Endoglucanase 6 (At1g64390), Arabidopsis thaliana [Q42059]

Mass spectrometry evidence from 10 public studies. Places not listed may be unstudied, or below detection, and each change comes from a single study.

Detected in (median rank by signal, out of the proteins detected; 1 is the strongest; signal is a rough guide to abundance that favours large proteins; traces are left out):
* whole plant	no. 2400 of 10000 (1 study)
* seed	no. 2900 of 7800 (1 study)
* seedling	no. 2600 of 4900 (3 studies, 2100 to 2900)
* root	no. 4900 of 7600 (3 studies, 2300 to 5200)

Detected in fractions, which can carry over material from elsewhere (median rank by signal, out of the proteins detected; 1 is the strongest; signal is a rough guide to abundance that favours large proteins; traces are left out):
* leaf, cell wall	no. 380 of 2300 (1 study)

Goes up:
* Arabidopsis thaliana suspension cell cultures | phosphate vs phosphate-starved | quantified only in phosphate (n=4)
* Arabidopsis thaliana suspension cell cultures | phosphite vs phosphate-starved | quantified only in phosphite (n=4)

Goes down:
* Arabidopsis thaliana suspension cell cultures | phosphate vs phosphite | 1.9-fold (n=4)
* whole seedlings of Arabidopsis thaliana Col-0 grown 3 days in the dark | 12 h white light vs 0 h (etiolated) | 2.4-fold (n=3)
* whole seedlings of Arabidopsis thaliana Col-0 grown 3 days in the dark | 24 h white light vs 0 h (etiolated) | 2.6-fold (n=3)
* whole seedlings of Arabidopsis thaliana Col-0 grown 3 days in the dark | 48 h white light vs 0 h (etiolated) | 2.3-fold (n=3)
* whole seedlings of Arabidopsis thaliana Col-0 grown 3 days in the dark | 72 h white light vs 0 h (etiolated) | 3.4-fold (n=3)
* whole seedlings of Arabidopsis thaliana Col-0 grown 3 days in the dark | 96 h white light vs 0 h (etiolated) | 2.3-fold (n=3)